**pgm (Phosphoglucomutase) in Escherichia coli**

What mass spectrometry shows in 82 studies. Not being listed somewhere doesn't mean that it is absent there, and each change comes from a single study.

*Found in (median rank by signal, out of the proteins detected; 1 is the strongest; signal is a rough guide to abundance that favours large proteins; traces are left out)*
- cultured cells (Escherichia coli with Piromyces finnis) — rank 130 of 1600 (1 study)
- cultured cells (Escherichia coli with Escherichia virus T7) — rank 260 of 2700 (1 study)
- biofilm — rank 310 of 2100 (2 studies, 240 to 370)
- cultured cells — rank 290 of 1600 (71 studies, middle half 220 to 330)
- adhered cells — rank 240 of 1000 (1 study)
- cultured cells (Escherichia coli with Eggerthella lenta) — rank 330 of 1300 (1 study)
- cultured cells (Escherichia coli with Escherichia phage hildybeyeler) — rank 580 of 2400 (1 study)
- SNU-C5 cells (Homo sapiens with Escherichia coli) — rank 3900 of 9100 (1 study)

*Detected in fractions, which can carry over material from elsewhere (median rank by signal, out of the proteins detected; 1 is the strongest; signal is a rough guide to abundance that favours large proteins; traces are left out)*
- culture medium (Escherichia phage lambda with Escherichia coli) — rank 92 of 1500 (1 study)
- cultured cells, insoluble fraction — rank 150 of 1100 (1 study)
- cultured cells, soluble high molecular weight fraction — rank 350 of 1800 (1 study)
- cultured cells, OOPS interphase — rank 280 of 1100 (1 study)
- cultured cells, inclusion bodies — rank 320 of 1100 (1 study)
- cultured cells, soluble fraction — rank 450 of 2100 (1 study)
- cultured cells, protein aggregates — rank 610 of 2400 (1 study)

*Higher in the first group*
- human SNU-C5 colorectal cancer cells | EPEC-0 infection (2 h) vs uninfected | 9.4× (n=2)
- human SNU-C5 colorectal cancer cells | EPEC-1 infection (2 h) vs uninfected | 58× (n=2)
- human SNU-C5 colorectal cancer cells | EPEC-2 infection (2 h) vs uninfected | 34× (n=2)
- human SNU-C5 colorectal cancer cells | EPEC-1 TirAA infection (2 h) vs uninfected | 63× (n=2)

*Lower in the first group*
- Escherichia coli K-12 MG1655 cultures | 5x rnpA49 amplification vs rnpA49 parent, both at 30 C | 1.4× (n=2)
- Escherichia coli K-12 MG1655 cultures | 5x rnpA49 amplification vs rnpA49 parent, both at 40 C | 1.4× (n=2)

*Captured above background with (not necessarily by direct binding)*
- pull-downs from Escherichia coli MG1655 lysate with immobilized DXPS-ABP 1 adducts | DXPS-ABP 1 adduct pull-down vs biotin control | 2.2× (n=3, technical repeats)

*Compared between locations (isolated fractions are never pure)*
- Escherichia coli cultured cells | outer membrane vesicles vs parent whole bacteria | 59× lower (n=3)